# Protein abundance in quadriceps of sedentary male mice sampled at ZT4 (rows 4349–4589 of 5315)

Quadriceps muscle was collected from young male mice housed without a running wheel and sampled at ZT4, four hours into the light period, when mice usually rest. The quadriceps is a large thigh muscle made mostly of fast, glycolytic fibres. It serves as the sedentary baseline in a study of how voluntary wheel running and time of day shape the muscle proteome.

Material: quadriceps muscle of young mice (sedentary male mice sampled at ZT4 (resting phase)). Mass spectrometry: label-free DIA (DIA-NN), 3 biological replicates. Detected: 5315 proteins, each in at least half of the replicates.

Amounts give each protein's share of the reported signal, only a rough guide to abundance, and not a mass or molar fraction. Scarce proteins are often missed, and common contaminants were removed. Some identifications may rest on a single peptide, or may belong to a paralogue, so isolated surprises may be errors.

Gene	Protein	Abundance (ppm)	Found in
Rcc1l	RCC1-like G exchanging factor-like protein	1.1	3/3
Gucy1a1	Guanylate cyclase soluble subunit alpha-1	1.1	3/3
RO60	RNA-binding protein Ro60	1.1	3/3
Pak1	non-specific serine/threonine protein kinase	1.1	3/3
Dennd10	DENN domain-containing protein 10	1.1	3/3
Ints3	Integrator complex subunit 3	1.1	3/3
Rabgef1	Rab5 GDP/GTP exchange factor	1.1	3/3
Niban2	Protein Niban 2	1.1	3/3
Stag1	Cohesin subunit SA-1	1.1	3/3
Armh3	Armadillo-like helical domain-containing protein 3	1.1	3/3
Smg1	Serine/threonine-protein kinase SMG1	1.1	2/3
C9orf72	Guanine nucleotide exchange factor C9orf72 homolog	1.1	2/3
Rb1cc1	RB1-inducible coiled-coil protein 1	1.1	3/3
Zbtb16	Zinc finger and BTB domain containing 16	1.1	3/3
Pgs1	CDP-diacylglycerol--glycerol-3-phosphate 3-phosphatidyltransferase, mitochondrial	1.1	3/3
Trf	Transferrin	1.1	3/3
Gm2a	Ganglioside GM2 activator	1.1	3/3
Mif4gd	MIF4G domain-containing protein	1.1	3/3
C1s1	Complement C1s-1 subcomponent	1.1	3/3
Appl2	DCC-interacting protein 13-beta	1.1	3/3
Arl6ip1	ADP-ribosylation factor-like protein 6-interacting protein 1	1.1	3/3
Jpt2	Jupiter microtubule associated homolog 2	1.1	3/3
B4gat1	Beta-1,4-glucuronyltransferase 1	1.1	3/3
Bbip1	BBSome interacting protein 1	1.1	3/3
Prpf4	U4/U6 small nuclear ribonucleoprotein Prp4	1.1	3/3
Stxbp1	Syntaxin-binding protein 1	1.1	3/3
Cfp	Properdin	1.1	3/3
Dhx57	Putative ATP-dependent RNA helicase DHX57	1.1	3/3
Dnajc1	DnaJ homolog subfamily C member 1	1.1	3/3
Yif1a	Protein YIF1A	1.1	3/3
Col6a5	Collagen alpha-5(VI) chain	1.1	3/3
Hcls1	Hematopoietic lineage cell-specific protein	1.1	3/3
Arhgef2	Rho guanine nucleotide exchange factor 2	1.1	3/3
Lyve1	Lymphatic vessel endothelial hyaluronic acid receptor 1	1.1	3/3
Prpf6	Pre-mRNA-processing factor 6	1.1	3/3
Adam10	Disintegrin and metalloproteinase domain-containing protein 10	1.1	3/3
Fkbp7	Peptidyl-prolyl cis-trans isomerase FKBP7	1.1	3/3
Ikbip	IKBKB interacting protein	1.1	2/3
Fbxl18	F-box and leucine-rich repeat protein 18	1.1	3/3
Urgcp	Up-regulator of cell proliferation	1.1	3/3
Manba	Beta-mannosidase	1.1	2/3
Pofut2	GDP-fucose protein O-fucosyltransferase 2	1.1	3/3
Mtmr10	Myotubularin-related protein 10	1.1	3/3
Itgb2	Integrin beta-2	1.1	2/3
Tjp2	Tight junction protein 2	1	3/3
Slc25a32	Solute carrier family 25 member 32	1	3/3
Nmi	N-myc-interactor	1	3/3
Tnip1	TNFAIP3-interacting protein 1	1	2/3
Tmem120a	Transmembrane protein 120A	1	3/3
Ecm1	Extracellular matrix protein 1	1	3/3
Cd5l	CD5 antigen-like	1	3/3
Pdp2	[Pyruvate dehydrogenase [acetyl-transferring]]-phosphatase 2, mitochondrial	1	2/3
Alg1	Chitobiosyldiphosphodolichol beta-mannosyltransferase	1	3/3
Sumf1	Formylglycine-generating enzyme	1	3/3
Pgap1	GPI inositol-deacylase	1	3/3
Q9CWB7	Glutaredoxin-like protein C5orf63 homolog	1	2/3
Fxyd6	FXYD domain-containing ion transport regulator 6	1	2/3
Klc4	Kinesin light chain 4	1	3/3
Ccdc50	Coiled-coil domain-containing protein 50	1	3/3
Tbc1d10b	TBC1 domain family member 10B	1	3/3
Polr1c	DNA-directed RNA polymerases I and III subunit RPAC1	1	3/3
Stx6	Syntaxin-6	1	3/3
Farp1	FERM, ARHGEF and pleckstrin domain-containing protein 1	1	2/3
Lifr	Leukemia inhibitory factor receptor	1	3/3
Cpsf3	Cleavage and polyadenylation specificity factor subunit 3	1	2/3
Swap70	Switch-associated protein 70	1	3/3
Trio	Triple functional domain protein	1	3/3
Pcmtd2	Protein-L-isoaspartate O-methyltransferase domain-containing protein 2	1	3/3
Arhgef12	Rho guanine nucleotide exchange factor 12	1	3/3
Pik3ca	Phosphatidylinositol 4,5-bisphosphate 3-kinase catalytic subunit alpha isoform	1	3/3
Lmf1	Lipase maturation factor 1	1	3/3
Il6st	Interleukin-6 receptor subunit beta	1	3/3
Dnlz	DNL-type zinc finger protein	1	3/3
Gvin1	Interferon-induced very large GTPase 1	1	3/3
Nup37	Nucleoporin Nup37	1	3/3
Tsen34	tRNA-splicing endonuclease subunit Sen34	1	3/3
Nudt12	NAD-capped RNA hydrolase NUDT12	1	3/3
Ndc1	Nucleoporin NDC1	0.99	2/3
Snx4	Sorting nexin-4	0.99	3/3
Zw10	Centromere/kinetochore protein zw10 homolog	0.99	3/3
Smg9	Nonsense-mediated mRNA decay factor SMG9	0.99	3/3
Cdc42ep1	Cdc42 effector protein 1	0.99	3/3
Fgf1	Fibroblast growth factor 1	0.99	2/3
Polr2g	DNA-directed RNA polymerase II subunit RPB7	0.99	3/3
Frg1	Protein FRG1	0.99	2/3
Apom	Apolipoprotein M	0.99	3/3
Rac2	Ras-related C3 botulinum toxin substrate 2	0.98	3/3
Cetn2	Centrin-2	0.98	3/3
Rap2b	Ras-related protein Rap-2b	0.98	3/3
Uprt	Uracil phosphoribosyltransferase homolog	0.98	3/3
Nudt16l1	Tudor-interacting repair regulator protein	0.98	3/3
Stx5	Syntaxin-5	0.97	3/3
Ccdc9	Coiled-coil domain-containing protein 9	0.97	3/3
Klhl33	Kelch-like 33	0.97	3/3
Cimap1d	Protein CIMAP1D	0.97	3/3
Washc4	WASH complex subunit 4	0.97	2/3
Ncbp1	Nuclear cap-binding protein subunit 1	0.97	2/3
Cd209e	CD209 antigen-like protein E	0.97	2/3
Tfb2m	Dimethyladenosine transferase 2, mitochondrial	0.96	3/3
Phaf1	Phagosome assembly factor 1	0.96	3/3
Adamtsl5	ADAMTS-like 5	0.96	2/3
Lipt1	Lipoyl amidotransferase LIPT1, mitochondrial	0.96	3/3
Tmem87a	Transmembrane protein 87A	0.96	2/3
Nfic	Nuclear factor 1 C-type	0.96	3/3
Pltp	Phospholipid transfer protein	0.96	3/3
Twsg1	Twisted gastrulation protein homolog 1	0.95	3/3
Ca5b	Carbonic anhydrase 5B, mitochondrial	0.95	2/3
Vma21	Vacuolar ATPase assembly integral membrane protein Vma21	0.95	3/3
Git1	ARF GTPase-activating protein GIT1	0.95	3/3
Rbp1	Retinol-binding protein 1	0.95	3/3
Ssc5d	Soluble scavenger receptor cysteine-rich domain-containing protein SSC5D	0.94	3/3
Kidins220	Kinase D-interacting substrate of 220 kDa	0.94	3/3
Lyrm9	LYR motif-containing protein 9	0.94	3/3
Commd4	COMM domain-containing protein 4	0.94	3/3
Cav2	Caveolin-2	0.94	3/3
Mprip	Myosin phosphatase Rho-interacting protein	0.93	3/3
Cdkn2c	Cyclin-dependent kinase 4 inhibitor C	0.93	2/3
Srsf4	Serine/arginine-rich splicing factor 4	0.93	3/3
Ppp1r27	Protein phosphatase 1 regulatory subunit 27	0.93	3/3
Dhodh	Dihydroorotate dehydrogenase (quinone), mitochondrial	0.93	3/3
Commd7	COMM domain-containing protein 7	0.93	3/3
Dnaaf10	Dynein axonemal assembly factor 10	0.93	3/3
2900026A02Rik	RIKEN cDNA 2900026A02 gene	0.92	3/3
Unc119b	Protein unc-119 homolog B	0.92	3/3
Tbl3	Transducin beta-like protein 3	0.92	3/3
Gigyf2	GRB10-interacting GYF protein 2	0.92	3/3
Ddx39a	ATP-dependent RNA helicase DDX39A	0.92	3/3
Igfals	Insulin-like growth factor-binding protein complex acid labile subunit	0.92	2/3
Entpd4	Ectonucleoside triphosphate diphosphohydrolase 4	0.92	2/3
Igkv5-39	Immunoglobulin kappa variable 5-39	0.91	2/3
Rnf31	E3 ubiquitin-protein ligase RNF31	0.91	3/3
Atp6v0c	V-type proton ATPase 16 kDa proteolipid subunit c	0.91	2/3
Snrpa1	U2 small nuclear ribonucleoprotein A'	0.91	3/3
Cadm3	Cell adhesion molecule 3	0.91	3/3
Mtfmt	Methionyl-tRNA formyltransferase, mitochondrial	0.91	3/3
Alg14	UDP-N-acetylglucosamine transferase subunit ALG14	0.9	3/3
Hs1bp3	HCLS1-binding protein 3	0.9	3/3
Septin6	Septin-6	0.9	3/3
Mbl1	Mannose-binding protein A	0.9	3/3
Trp53rka	non-specific serine/threonine protein kinase	0.9	3/3
Dpy30	Protein dpy-30 homolog	0.9	3/3
Rab4b	Ras-related protein Rab-4B	0.9	3/3
Plin2	Perilipin-2	0.9	2/3
Maea	E3 ubiquitin-protein transferase MAEA	0.9	3/3
Pstk	L-seryl-tRNA(Sec) kinase	0.89	2/3
Smpd4	Sphingomyelin phosphodiesterase 4	0.89	3/3
Zfyve9	Zinc finger FYVE domain-containing protein	0.89	3/3
Abhd10	Palmitoyl-protein thioesterase ABHD10, mitochondrial	0.89	3/3
Glmn	Glomulin	0.89	3/3
Znf622	Cytoplasmic 60S subunit biogenesis factor ZNF622	0.89	3/3
Wbp11	WW domain-binding protein 11	0.89	3/3
Rbsn	Rabenosyn-5	0.89	2/3
Map4k5	Mitogen-activated protein kinase kinase kinase kinase 5	0.89	3/3
Entpd5	Ectonucleoside triphosphate diphosphohydrolase 5	0.89	3/3
Cln6	Ceroid-lipofuscinosis, neuronal 6	0.88	2/3
Ppp3r1	Calcineurin subunit B type 1	0.88	2/3
Trim3	Tripartite motif-containing protein 3	0.88	3/3
Gid8	Glucose-induced degradation protein 8 homolog	0.88	3/3
C4bpa	C4b-binding protein	0.88	3/3
Serpina3m	Serine protease inhibitor A3M	0.88	2/3
Alkbh7	Alpha-ketoglutarate-dependent dioxygenase alkB homolog 7, mitochondrial	0.88	2/3
Larp4	La-related protein 4	0.87	3/3
Crppa	D-ribitol-5-phosphate cytidylyltransferase	0.87	3/3
Plscr3	Phospholipid scramblase 3	0.87	3/3
Exosc5	Exosome complex component RRP46	0.86	3/3
Mrpl20	Large ribosomal subunit protein bL20m	0.86	2/3
Tgoln1	Trans-Golgi network integral membrane protein 1	0.86	2/3
Mrpl34	Large ribosomal subunit protein bL34m	0.86	3/3
Ntan1	Protein N-terminal asparagine amidohydrolase	0.86	3/3
Pithd1	PITH domain-containing protein 1	0.86	3/3
Cggbp1	CGG triplet repeat-binding protein 1	0.86	2/3
Ik	Protein Red	0.86	3/3
Cdc23	Cell division cycle protein 23 homolog	0.86	3/3
Prg2	Bone marrow proteoglycan	0.85	3/3
Smap1	Stromal membrane-associated protein 1	0.85	3/3
Calcoco1	Calcium-binding and coiled-coil domain-containing protein 1	0.85	3/3
Nop10	H/ACA ribonucleoprotein complex subunit 3	0.85	3/3
Mrpl51	Large ribosomal subunit protein mL51	0.85	2/3
Siah1a/Siah1b	E3 ubiquitin-protein ligase SIAH1A	0.84	2/3
Arfgef1	Brefeldin A-inhibited guanine nucleotide-exchange protein 1	0.84	3/3
Bak1	Bcl-2 homologous antagonist/killer	0.84	3/3
Ubac2	Ubiquitin-associated domain-containing protein 2	0.84	3/3
Ralgapb	Ral GTPase-activating protein subunit beta	0.83	3/3
Lig3	DNA ligase 3	0.83	3/3
Aqp7	Aquaporin-7	0.83	3/3
Fermt3	Fermitin family homolog 3	0.83	3/3
Nasp	Nuclear autoantigenic sperm protein	0.83	3/3
Golgb1	Golgin B1	0.83	3/3
Tarbp2	RISC-loading complex subunit TARBP2	0.82	3/3
Abcb4	Phosphatidylcholine translocator ABCB4	0.82	3/3
Pdia5	Protein disulfide-isomerase A5	0.82	3/3
Sbspon	Somatomedin-B and thrombospondin type-1 domain-containing protein	0.82	3/3
Cdc37l1	Hsp90 co-chaperone Cdc37-like 1	0.82	3/3
Vti1b	Vesicle transport through interaction with t-SNAREs homolog 1B	0.82	3/3
B3gat3	Galactosylgalactosylxylosylprotein 3-beta-glucuronosyltransferase 3	0.82	3/3
Gemin5	Gem-associated protein 5	0.81	2/3
Bltp3a	Bridge-like lipid transfer protein family member 3A	0.81	3/3
Saal1	Protein SAAL1	0.81	3/3
Camsap1	Calmodulin-regulated spectrin-associated protein 1	0.81	2/3
Nars2	Asparaginyl-tRNA synthetase	0.81	3/3
Strn	Striatin	0.81	2/3
Pik3r4	Phosphoinositide 3-kinase regulatory subunit 4	0.81	3/3
Mettl22	Methyltransferase-like protein 22	0.8	3/3
Zfyve1	Zinc finger FYVE domain-containing protein 1	0.8	3/3
Pi16	Peptidase inhibitor 16	0.8	3/3
Kptn	KICSTOR complex protein kaptin	0.79	3/3
Wasl	Actin nucleation-promoting factor WASL	0.79	3/3
Nemf	Ribosome quality control complex subunit NEMF	0.79	3/3
Gab1	GRB2-associated-binding protein 1	0.79	3/3
Stk11	Serine/threonine-protein kinase STK11	0.79	3/3
Fcho2	F-BAR domain only protein 2	0.79	3/3
Pdxdc1	Pyridoxal-dependent decarboxylase domain-containing protein 1	0.79	3/3
Prkag2	5'-AMP-activated protein kinase subunit gamma-2	0.78	3/3
Smug1	Single-strand selective monofunctional uracil DNA glycosylase	0.78	3/3
Crlf3	Cytokine receptor-like factor 3	0.78	3/3
Mtmr6	Phosphatidylinositol-3,5-bisphosphate 3-phosphatase MTMR6	0.78	3/3
Rfesd	Rieske domain-containing protein	0.78	3/3
Uevld	Ubiquitin-conjugating enzyme E2 variant 3	0.78	3/3
Afap1l1	Actin filament-associated protein 1-like 1	0.78	2/3
Papss1	Bifunctional 3'-phosphoadenosine 5'-phosphosulfate synthase 1	0.78	2/3
Pycard	Apoptosis-associated speck-like protein containing a CARD	0.78	3/3
Sft2d2	Vesicle transport protein SFT2B	0.77	3/3
Stk3	Serine/threonine-protein kinase 3	0.77	2/3
Zfyve19	Abscission/NoCut checkpoint regulator	0.77	2/3
Thoc2	THO complex subunit 2	0.77	3/3
Rchy1	RING finger and CHY zinc finger domain-containing protein 1	0.77	3/3
Ppcdc	Phosphopantothenoylcysteine decarboxylase	0.77	3/3
Ufsp1	Ufm1-specific protease 1	0.77	3/3
Acot11	Acyl-coenzyme A thioesterase 11	0.77	3/3
Itgb5	Integrin beta-5	0.77	3/3
Rgl2	Ral guanine nucleotide dissociation stimulator-like 2	0.77	3/3
Tbc1d13	TBC1 domain family member 13	0.76	3/3
Tax1bp1	Tax1-binding protein 1 homolog	0.76	3/3
Mtmr14	Phosphatidylinositol-3,5-bisphosphate 3-phosphatase MTMR14	0.76	2/3
Elp3	Elongator complex protein 3	0.76	3/3
Tradd	Tumor necrosis factor receptor type 1-associated DEATH domain protein	0.76	3/3
Yipf4	Protein YIPF4	0.76	2/3
Mxra7	Matrix-remodeling-associated protein 7	0.76	3/3
Mtrr	Methionine synthase reductase	0.76	3/3
B4galt7	Beta-1,4-galactosyltransferase 7	0.76	3/3
Gsta3	Glutathione S-transferase A3	0.75	3/3